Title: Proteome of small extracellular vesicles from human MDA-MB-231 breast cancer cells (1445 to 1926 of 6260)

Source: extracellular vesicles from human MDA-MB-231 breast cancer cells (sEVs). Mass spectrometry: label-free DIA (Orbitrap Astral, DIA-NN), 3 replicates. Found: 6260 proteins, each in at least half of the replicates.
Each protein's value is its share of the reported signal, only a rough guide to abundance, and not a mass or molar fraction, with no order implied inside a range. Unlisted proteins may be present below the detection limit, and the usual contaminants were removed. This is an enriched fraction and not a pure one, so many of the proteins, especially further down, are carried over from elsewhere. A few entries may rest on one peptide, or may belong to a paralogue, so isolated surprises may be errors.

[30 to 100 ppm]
gene	protein
AASDHPPT	L-aminoadipate-semialdehyde dehydrogenase-phosphopantetheinyl transferase
ABCB6	ATP-binding cassette sub-family B member 6
ABCC4	ATP-binding cassette sub-family C member 4
ABHD17B	Alpha/beta hydrolase domain-containing protein 17B
ACADM	Medium-chain specific acyl-CoA dehydrogenase, mitochondrial
ACADVL	Very long-chain specific acyl-CoA dehydrogenase, mitochondrial
ACP1	Low molecular weight phosphotyrosine protein phosphatase
ACSL5	Long-chain-fatty-acid--CoA ligase 5
ACTA2	Actin, aortic smooth muscle
ADSL	Adenylosuccinate lyase
AFDN	Afadin
AGTPBP1	Cytosolic carboxypeptidase 1
AIFM2	Ferroptosis suppressor protein 1
AIMP1	Aminoacyl tRNA synthase complex-interacting multifunctional protein 1
AIP	AH receptor-interacting protein
AK1	Adenylate kinase isoenzyme 1
AK4	Adenylate kinase 4, mitochondrial
AKR1C3	Aldo-keto reductase family 1 member C3
ALDH2	Aldehyde dehydrogenase, mitochondrial
ALDH8A1	2-aminomuconic semialdehyde dehydrogenase
ANKRD50	Ankyrin repeat domain-containing protein 50
ANLN	Anillin
ANP32E	Acidic leucine-rich nuclear phosphoprotein 32 family member E
AP1B1	AP-1 complex subunit beta-1
AP1G1	AP-1 complex subunit gamma-1
APEX1	DNA repair nuclease/redox regulator APEX1
API5	Apoptosis inhibitor 5
APPL1	DCC-interacting protein 13-alpha
ARHGAP18	Rho GTPase-activating protein 18
ARHGDIB	Rho GDP-dissociation inhibitor 2
ARL2	ADP-ribosylation factor-like protein 2
ARL3	ADP-ribosylation factor-like protein 3
ARMC8	Armadillo repeat-containing protein 8
ARPC5	Actin-related protein 2/3 complex subunit 5
ARPC5L	Actin-related protein 2/3 complex subunit 5-like protein
ASPH	Aspartyl/asparaginyl beta-hydroxylase
ASS1	Argininosuccinate synthase
ATG3	Ubiquitin-like-conjugating enzyme ATG3
ATP1A2	Sodium/potassium-transporting ATPase subunit alpha-2
ATP2C1	Calcium-transporting ATPase type 2C member 1
ATP6AP1	V-type proton ATPase subunit S1
ATP6AP2	Renin receptor
ATP6V0A2	V-type proton ATPase 116 kDa subunit a 2
ATXN10	Ataxin-10
BACE1	Beta-secretase 1
BCAM	Basal cell adhesion molecule
BCAT2	Branched-chain-amino-acid aminotransferase, mitochondrial
BMP4	Bone morphogenetic protein 4
BMPR2	Bone morphogenetic protein receptor type-2
BPGM	Bisphosphoglycerate mutase
BYSL	Bystin
CACNA2D1	Voltage-dependent calcium channel subunit alpha-2/delta-1
CAP2	Adenylyl cyclase-associated protein 2
CAPN1	Calpain-1 catalytic subunit
CAPRIN1	Caprin-1
CARS1	Cysteine--tRNA ligase, cytoplasmic
CAVIN3	Caveolae-associated protein 3
CCBE1	Collagen and calcium-binding EGF domain-containing protein 1
CCNY	Cyclin-Y
CD276	CD276 antigen
CDC123	Translation initiation factor eIF2 assembly protein
CDC16	Cell division cycle protein 16 homolog
CDC27	Cell division cycle protein 27 homolog
CDH4	Cadherin-4
CDK11B	Cyclin-dependent kinase 11B
CDK2	Cyclin-dependent kinase 2
CHD4	Chromodomain-helicase-DNA-binding protein 4
CHMP6	Charged multivesicular body protein 6
CIB1	Calcium and integrin-binding protein 1
CKAP4	Cytoskeleton-associated protein 4
CKAP5	Cytoskeleton-associated protein 5
CKB	Creatine kinase B-type
CLTA	Clathrin light chain A
CMPK1	UMP-CMP kinase
CNDP2	Cytosolic non-specific dipeptidase
CNOT1	CCR4-NOT transcription complex subunit 1
COG3	Conserved oligomeric Golgi complex subunit 3
COL1A1	Collagen alpha-1(I) chain
COL6A2	Collagen alpha-2(VI) chain
COL6A3	Collagen alpha-3(VI) chain
COPS6	COP9 signalosome complex subunit 6
CORO1B	Coronin-1B
CORO7	Coronin-7
CPA1	Carboxypeptidase A1
CPSF6	Cleavage and polyadenylation specificity factor subunit 6
CSNK1A1	Casein kinase I isoform alpha
CSNK1G2	Casein kinase I isoform gamma-2
CST3	Cystatin-C
CTBP1	C-terminal-binding protein 1
CTDSP1	Carboxy-terminal domain RNA polymerase II polypeptide A small phosphatase 1
CTDSPL	CTD small phosphatase-like protein
CTSC	Dipeptidyl peptidase 1
CUL5	Cullin-5
CUL7	Cullin-7
CYB5B	Cytochrome b5 type B
CYP51A1	Lanosterol 14-alpha demethylase
DAAM1	Disheveled-associated activator of morphogenesis 1
DCK	Deoxycytidine kinase
DCUN1D3	DCN1-like protein 3
DDAH1	N(G),N(G)-dimethylarginine dimethylaminohydrolase 1
DDT	D-dopachrome decarboxylase
DDX20	Probable ATP-dependent RNA helicase DDX20
DDX27	Probable ATP-dependent RNA helicase DDX27
DDX39A	ATP-dependent RNA helicase DDX39A
DDX46	Probable ATP-dependent RNA helicase DDX46
DIS3	Exosome complex exonuclease RRP44
DKK1	Dickkopf-related protein 1
DLGAP4	Disks large-associated protein 4
DNAH6	Dynein axonemal heavy chain 6
DNAJA2	DnaJ homolog subfamily A member 2
DNAJB4	DnaJ homolog subfamily B member 4
DNAJC7	DnaJ homolog subfamily C member 7
DNMBP	Dynamin-binding protein
DOCK5	Dedicator of cytokinesis protein 5
DOP1B	Protein DOP1B
DTYMK	Thymidylate kinase
DUSP12	Dual specificity protein phosphatase 12
DYNC1LI2	Cytoplasmic dynein 1 light intermediate chain 2
DYNLRB1	Dynein light chain roadblock-type 1
EDC4	Enhancer of mRNA-decapping protein 4
EFNB2	Ephrin-B2
EIF2AK4	eIF-2-alpha kinase GCN2
EIF2B1	Translation initiation factor eIF2B subunit alpha
EIF2B3	Translation initiation factor eIF2B subunit gamma
EIF2B4	Translation initiation factor eIF2B subunit delta
EIF3G	Eukaryotic translation initiation factor 3 subunit G
ENG	Endoglin
ENPP4	Bis(5'-adenosyl)-triphosphatase ENPP4
EPCAM	Epithelial cell adhesion molecule
EPG5	Ectopic P granules protein 5 homolog
EPHB4	Ephrin type-B receptor 4
EPS8	Epidermal growth factor receptor kinase substrate 8
ERCC6L	DNA excision repair protein ERCC-6-like
ERLIN1	Erlin-1
ESYT1	Extended synaptotagmin-1
ESYT2	Extended synaptotagmin-2
EVI2A	Protein EVI2A
EXOC1	Exocyst complex component 1
EXOC2	Exocyst complex component 2
EXOC3	Exocyst complex component 3
EXOSC4	Exosome complex component RRP41
F2R	Proteinase-activated receptor 1
FAT1	Protocadherin Fat 1
FBLN1	Fibulin-1
FKBP4	Peptidyl-prolyl cis-trans isomerase FKBP4
FLCN	Folliculin
FLVCR1	Choline/ethanolamine transporter FLVCR1
FNIP1	Folliculin-interacting protein 1
FRMD8	FERM domain-containing protein 8
FSCN1	Fascin
FUBP1	Far upstream element-binding protein 1
FUBP3	Far upstream element-binding protein 3
FUS	RNA-binding protein FUS
GALE	UDP-glucose 4-epimerase
GALK1	Galactokinase
GAR1	H/ACA ribonucleoprotein complex subunit 1
GAS6	Growth arrest-specific protein 6
GBF1	Golgi-specific brefeldin A-resistance guanine nucleotide exchange factor 1
GCLM	Glutamate--cysteine ligase regulatory subunit
GFM1	Elongation factor G, mitochondrial
GGA1	ADP-ribosylation factor-binding protein GGA1
GGT1	Glutathione hydrolase 1 proenzyme
GLIPR2	Golgi-associated plant pathogenesis-related protein 1
GLOD4	Glyoxalase domain-containing protein 4
GNG5	Guanine nucleotide-binding protein G(I)/G(S)/G(O) subunit gamma-5
GOLPH3	Golgi phosphoprotein 3
GPRC5B	G-protein coupled receptor family C group 5 member B
GPS1	COP9 signalosome complex subunit 1
GPX4	Phospholipid hydroperoxide glutathione peroxidase GPX4
GRB2	Growth factor receptor-bound protein 2
GRWD1	Glutamate-rich WD repeat-containing protein 1
GSPT1	Eukaryotic peptide chain release factor GTP-binding subunit ERF3A
GSR	Glutathione reductase, mitochondrial
GSTA5	Glutathione S-transferase A5
HACD3	Very-long-chain (3R)-3-hydroxyacyl-CoA dehydratase 3
HARS1	Histidine--tRNA ligase, cytoplasmic
HCFC1	Host cell factor 1
HECTD1	E3 ubiquitin-protein ligase HECTD1
HECTD3	E3 ubiquitin-protein ligase HECTD3
HERC4	Probable E3 ubiquitin-protein ligase HERC4
HK2	Hexokinase-2
HMGB3	High mobility group protein B3
HMGCS1	Hydroxymethylglutaryl-CoA synthase, cytoplasmic
HNRNPA3	Heterogeneous nuclear ribonucleoprotein A3
HNRNPAB	Heterogeneous nuclear ribonucleoprotein A/B
HS3ST1	Heparan sulfate glucosamine 3-O-sulfotransferase 1
HS3ST3B1	Heparan sulfate glucosamine 3-O-sulfotransferase 3B1
HSPA4L	Heat shock 70 kDa protein 4L
IDE	Insulin-degrading enzyme
IDH1	Isocitrate dehydrogenase [NADP] cytoplasmic
IFI16	Gamma-interferon-inducible protein 16
IFIT1	Antiviral innate immune response effector IFIT1
IFIT3	Interferon-induced protein with tetratricopeptide repeats 3
IFIT5	Interferon-induced protein with tetratricopeptide repeats 5
IL10RB	Interleukin-10 receptor subunit beta
ILF3	Interleukin enhancer-binding factor 3
ILK	Scaffold protein ILK
ILKAP	Integrin-linked kinase-associated serine/threonine phosphatase 2C
INSR	Insulin receptor
INTS5	Integrator complex subunit 5
IPO11	Importin-11
IPO4	Importin-4
ISG15	Ubiquitin-like protein ISG15
ITGB3	Integrin beta-3
KDELR3	ER lumen protein-retaining receptor 3
KIF23	Kinesin-like protein KIF23
KLC2	Kinesin light chain 2
KPNA3	Importin subunit alpha-4
LAMB3	Laminin subunit beta-3
LAMP2	Lysosome-associated membrane glycoprotein 2
LAMTOR4	Ragulator complex protein LAMTOR4
LIPA	Lysosomal acid lipase/cholesteryl ester hydrolase
LONP1	Lon protease homolog, mitochondrial
LRP1	Prolow-density lipoprotein receptor-related protein 1
LRRC47	Leucine-rich repeat-containing protein 47
LTA4H	Leukotriene A-4 hydrolase
LUC7L2	Putative RNA-binding protein Luc7-like 2
MACF1	Microtubule-actin cross-linking factor 1, isoforms 1/2/3/4/5
MAMDC2	MAM domain-containing protein 2
MAP1S	Microtubule-associated protein 1S
MAP2K3	Dual specificity mitogen-activated protein kinase kinase 3
MAP4	Microtubule-associated protein 4
MAPK3	Mitogen-activated protein kinase 3
MAPRE2	Microtubule-associated protein RP/EB family member 2
MARK2	Serine/threonine-protein kinase MARK2
MAT2B	Methionine adenosyltransferase 2 subunit beta
MATR3	Matrin-3
MEAK7	MTOR-associated protein MEAK7
MEMO1	Protein MEMO1
MGAT2	Alpha-1,6-mannosyl-glycoprotein 2-beta-N-acetylglucosaminyltransferase
MGRN1	E3 ubiquitin-protein ligase MGRN1
MMP1	Interstitial collagenase
MMS19	MMS19 nucleotide excision repair protein homolog
MOB4	MOB-like protein phocein
MRE11	Double-strand break repair protein MRE11
MRTO4	mRNA turnover protein 4 homolog
MSH6	DNA mismatch repair protein Msh6
MTERF4	Transcription termination factor 4, mitochondrial
MVB12B	Multivesicular body subunit 12B
MYG1	MYG1 exonuclease
MYO9B	Unconventional myosin-IXb
NAA50	N-alpha-acetyltransferase 50
NAT10	RNA cytidine acetyltransferase
NCS1	Neuronal calcium sensor 1
NECTIN3	Nectin-3
NEDD4	E3 ubiquitin-protein ligase NEDD4
NEU1	Sialidase-1
NFKB2	Nuclear factor NF-kappa-B p100 subunit
NIPBL	Nipped-B-like protein
NME2	Nucleoside diphosphate kinase B
NPLOC4	Nuclear protein localization protein 4 homolog
NSFL1C	NSFL1 cofactor p47
NSUN2	RNA cytosine C(5)-methyltransferase NSUN2
NT5C2	Cytosolic purine 5'-nucleotidase
NUDC	Nuclear migration protein nudC
NUDT5	ADP-sugar pyrophosphatase
NUP43	Nucleoporin Nup43
NUP88	Nuclear pore complex protein Nup88
NXF1	Nuclear RNA export factor 1
OGA	Protein O-GlcNAcase
OGT	UDP-N-acetylglucosamine--peptide N-acetylglucosaminyltransferase 110 kDa subunit
ORAI1	Calcium release-activated calcium channel protein 1
OSMR	Oncostatin-M-specific receptor subunit beta
OSTM1	Osteopetrosis-associated transmembrane protein 1
P3H1	Prolyl 3-hydroxylase 1
PAK4	Serine/threonine-protein kinase PAK 4
PALS2	Protein PALS2
PANK4	4'-phosphopantetheine phosphatase
PATL1	Protein PAT1 homolog 1
PC	Pyruvate carboxylase, mitochondrial
PCID2	PCI domain-containing protein 2
PCMT1	Protein-L-isoaspartate(D-aspartate) O-methyltransferase
PCYOX1	Prenylcysteine oxidase 1
PCYT2	Ethanolamine-phosphate cytidylyltransferase
PDCD10	Programmed cell death protein 10
PDE4DIP	Myomegalin
PDIA5	Protein disulfide-isomerase A5
PDPR	Pyruvate dehydrogenase phosphatase regulatory subunit, mitochondrial
PELO	Protein pelota homolog
PFDN2	Prefoldin subunit 2
PGM2	Phosphopentomutase
PGRMC2	Membrane-associated progesterone receptor component 2
PHLDA2	Pleckstrin homology-like domain family A member 2
PIK3C3	Phosphatidylinositol 3-kinase catalytic subunit type 3
PIP4K2A	Phosphatidylinositol 5-phosphate 4-kinase type-2 alpha
PITPNB	Phosphatidylinositol transfer protein beta isoform
PKN2	Serine/threonine-protein kinase N2
PKP3	Plakophilin-3
PLAA	Phospholipase A-2-activating protein
PLD1	Phospholipase D1
PLXNA2	Plexin-A2
PLXND1	Plexin-D1
PMAIP1	Phorbol-12-myristate-13-acetate-induced protein 1
PMEPA1	Protein TMEPAI
PMPCA	Mitochondrial-processing peptidase subunit alpha
POLR1A	DNA-directed RNA polymerase I subunit RPA1
POLR1C	DNA-directed RNA polymerases I and III subunit RPAC1
PPM1G	Protein phosphatase 1G
PPP1R13L	RelA-associated inhibitor
PPP1R7	Protein phosphatase 1 regulatory subunit 7
PPP4R1	Serine/threonine-protein phosphatase 4 regulatory subunit 1
PRDX5	Peroxiredoxin-5, mitochondrial
PREP	Prolyl endopeptidase
PRKAA1	5'-AMP-activated protein kinase catalytic subunit alpha-1
PRKAR2A	cAMP-dependent protein kinase type II-alpha regulatory subunit
PRKCA	Protein kinase C alpha type
PRKCD	Protein kinase C delta type
PRPF6	Pre-mRNA-processing factor 6
PSAP	Prosaposin
PSMA3	Proteasome subunit alpha type-3
PSMB5	Proteasome subunit beta type-5
PSME2	Proteasome activator complex subunit 2
PSMF1	Proteasome inhibitor PI31 subunit
PTER	N-acetyltaurine hydrolase
PTP4A1	Protein tyrosine phosphatase type IVA 1
PTPA	Serine/threonine-protein phosphatase 2A activator
PTPN11	Tyrosine-protein phosphatase non-receptor type 11
PTPN12	Tyrosine-protein phosphatase non-receptor type 12
PTPRE	Receptor-type tyrosine-protein phosphatase epsilon
QSOX2	Sulfhydryl oxidase 2
RAB12	Ras-related protein Rab-12
RAB6D	Ras-related protein Rab-6D
RABEP1	Rab GTPase-binding effector protein 1
RACGAP1	Rac GTPase-activating protein 1
RAD23B	UV excision repair protein RAD23 homolog B
RANBP1	Ran-specific GTPase-activating protein
RANBP9	Ran-binding protein 9
RAPH1	Ras-associated and pleckstrin homology domains-containing protein 1
RASEF	Ras and EF-hand domain-containing protein
RBBP4	Histone-binding protein RBBP4
RBM39	RNA-binding protein 39
RBMX	RNA-binding motif protein, X chromosome
RCC1	Regulator of chromosome condensation
RCN1	Reticulocalbin-1
RECQL	ATP-dependent DNA helicase Q1
RELA	Transcription factor p65
RER1	Protein RER1
RFC2	Replication factor C subunit 2
RFC4	Replication factor C subunit 4
RGS19	Regulator of G-protein signaling 19
RHBDF2	Inactive rhomboid protein 2
RHOB	Rho-related GTP-binding protein RhoB
RHOBTB3	Rho-related BTB domain-containing protein 3
RIPOR1	Rho family-interacting cell polarization regulator 1
RMC1	Regulator of MON1-CCZ1 complex
RPAP1	RNA polymerase II-associated protein 1
RPL24	Large ribosomal subunit protein eL24
RPL29	Large ribosomal subunit protein eL29
RPL31	Large ribosomal subunit protein eL31
RPL36	Large ribosomal subunit protein eL36
RPP30	Ribonuclease P protein subunit p30
RPS10	Small ribosomal subunit protein eS10
RPS12	Small ribosomal subunit protein eS12
RPS17	Small ribosomal subunit protein eS17
RPS27	Small ribosomal subunit protein eS27
RRBP1	Ribosome-binding protein 1
RRM2	Ribonucleoside-diphosphate reductase subunit M2
RRP9	U3 small nucleolar RNA-interacting protein 2
RSU1	Ras suppressor protein 1
RTF1	RNA polymerase-associated protein RTF1 homolog
S100A8	Protein S100-A8
SACS	Sacsin
SCCPDH	Saccharopine dehydrogenase-like oxidoreductase
SCFD1	Sec1 family domain-containing protein 1
SCYL1	N-terminal kinase-like protein
SEC16A	Protein transport protein Sec16A
SEC23A	Protein transport protein Sec23A
SEC24B	Protein transport protein Sec24B
SEC24D	Protein transport protein Sec24D
SECTM1	Secreted and transmembrane protein 1
SEH1L	Nucleoporin SEH1
SEMA3C	Semaphorin-3C
SEMA4C	Semaphorin-4C
SEPTIN11	Septin-11
SERBP1	SERPINE1 mRNA-binding protein 1
SERINC5	Serine incorporator 5
SERPINB1	Leukocyte elastase inhibitor
SERPINE2	Glia-derived nexin
SF3A3	Splicing factor 3A subunit 3
SF3B4	Splicing factor 3B subunit 4
SFT2D2	Vesicle transport protein SFT2B
SGTA	Small glutamine-rich tetratricopeptide repeat-containing protein alpha
SH3BGRL3	SH3 domain-binding glutamic acid-rich-like protein 3
SHISA4	Protein shisa-4
SHMT1	Serine hydroxymethyltransferase, cytosolic
SKP1	S-phase kinase-associated protein 1
SLC12A7	Solute carrier family 12 member 7
SLC12A9	Solute carrier family 12 member 9
SLC16A7	Monocarboxylate transporter 2
SLC26A2	Sulfate transporter
SLC29A2	Equilibrative nucleoside transporter 2
SLC31A1	High affinity copper uptake protein 1
SLC35C1	GDP-fucose transporter 1
SLC38A7	Sodium-coupled neutral amino acid transporter 7
SLC39A6	Zinc transporter ZIP6
SLC39A8	Metal cation symporter ZIP8
SLC41A2	Solute carrier family 41 member 2
SLC43A1	Large neutral amino acids transporter small subunit 3
SLC4A1AP	Kanadaptin
SLC5A3	Sodium/myo-inositol cotransporter
SLC9A1	Sodium/hydrogen exchanger 1
SLIT1	Slit homolog 1 protein
SLK	STE20-like serine/threonine-protein kinase
SMARCA4	SWI/SNF-related matrix-associated actin-dependent regulator of chromatin subfamily A member 4
SMARCA5	SWI/SNF-related matrix-associated actin-dependent regulator of chromatin subfamily A member 5
SMARCC1	SWI/SNF complex subunit SMARCC1
SNF8	Vacuolar-sorting protein SNF8
SNRPA	U1 small nuclear ribonucleoprotein A
SNRPA1	U2 small nuclear ribonucleoprotein A'
SNTB2	Beta-2-syntrophin
SNX11	Sorting nexin-11
SNX6	Sorting nexin-6
SORCS2	VPS10 domain-containing receptor SorCS2
SORT1	Sortilin
SPAG9	C-Jun-amino-terminal kinase-interacting protein 4
SPNS1	Protein spinster homolog 1
SPR	Sepiapterin reductase
SPRY4	Protein sprouty homolog 4
SRP54	Signal recognition particle subunit SRP54
SRRM2	Serine/arginine repetitive matrix protein 2
SRSF9	Serine/arginine-rich splicing factor 9
SSB	Lupus La protein
SSR4	Translocon-associated protein subunit delta
STC1	Stanniocalcin-1
STK38	Serine/threonine-protein kinase 38
STX3	Syntaxin-3
TAOK3	Serine/threonine-protein kinase TAO3
TARDBP	TAR DNA-binding protein 43
TAX1BP3	Tax1-binding protein 3
TBC1D2	TBC1 domain family member 2A
TCIRG1	V-type proton ATPase 116 kDa subunit a 3
TFPI	Tissue factor pathway inhibitor
THOP1	Thimet oligopeptidase
THSD4	Thrombospondin type-1 domain-containing protein 4
TIAL1	Nucleolysin TIAR
TJP2	Tight junction protein 2
TKT	Transketolase
TMED5	Transmembrane emp24 domain-containing protein 5
TMEM185B	Transmembrane protein 185B
TMEM237	Transmembrane protein 237
TMEM63B	Mechanosensitive cation channel TMEM63B
TNFRSF10D	Tumor necrosis factor receptor superfamily member 10D
TNIP1	TNFAIP3-interacting protein 1
TOMM34	Mitochondrial import receptor subunit TOM34
TOP2B	DNA topoisomerase 2-beta
TOR3A	Torsin-3A
TPT1	Translationally-controlled tumor protein
TRA2A	Transformer-2 protein homolog alpha
TRIM14	Tripartite motif-containing protein 14
TRIM28	Transcription intermediary factor 1-beta
TRIM47	E3 ubiquitin-protein ligase TRIM47
TRIO	Triple functional domain protein
TRIP13	Pachytene checkpoint protein 2 homolog
TRMT5	tRNA (guanine(37)-N(1))-methyltransferase
TSC2	Tuberin
TSPAN15	Tetraspanin-15
TUBA8	Tubulin alpha-8 chain
TUBAL3	Tubulin alpha chain-like 3
TXNL1	Thioredoxin-like protein 1
TYK2	Non-receptor tyrosine-protein kinase TYK2
UBE2K	Ubiquitin-conjugating enzyme E2 K
UBL3	Ubiquitin-like protein 3
UNC13D	Protein unc-13 homolog D
USP10	Ubiquitin carboxyl-terminal hydrolase 10
USP24	Ubiquitin carboxyl-terminal hydrolase 24
USP5	Ubiquitin carboxyl-terminal hydrolase 5
VAMP2	Vesicle-associated membrane protein 2
VAPA	Vesicle-associated membrane protein-associated protein A
VASN	Vasorin
VBP1	Prefoldin subunit 3
VPS33A	Vacuolar protein sorting-associated protein 33A
VPS36	Vacuolar protein-sorting-associated protein 36
VRK1	Serine/threonine-protein kinase VRK1
WASHC4	WASH complex subunit 4
WDFY1	WD repeat and FYVE domain-containing protein 1
WDR46	WD repeat-containing protein 46
XRN2	5'-3' exoribonuclease 2
YKT6	Synaptobrevin homolog YKT6
ZDHHC9	Palmitoyltransferase ZDHHC9
ZW10	Centromere/kinetochore protein zw10 homolog
ZYX	Zyxin
ZZEF1	Zinc finger ZZ-type and EF-hand domain-containing protein 1